**GOLGA1 (Golgin A1), Sus scrofa**

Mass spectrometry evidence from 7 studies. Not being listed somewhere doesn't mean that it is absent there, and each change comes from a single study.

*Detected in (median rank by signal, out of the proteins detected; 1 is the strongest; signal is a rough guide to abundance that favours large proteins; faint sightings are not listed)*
  anterior pituitary cells | rank 1700 of 6400 (1 study)
  heart left ventricle | rank 2100 of 3500 (1 study)
  pancreatic ductal organoids | rank 3800 of 8300 (1 study)
  pancreas | rank 3500 of 6900 (1 study)
  left ventricle | rank 3100 of 5000 (1 study)
  right ventricle | rank 3200 of 5000 (1 study)
  endometrium | rank 3300 of 5100 (1 study)
  left atrium | rank 3500 of 5200 (1 study)
  liver | rank 3800 of 5600 (1 study)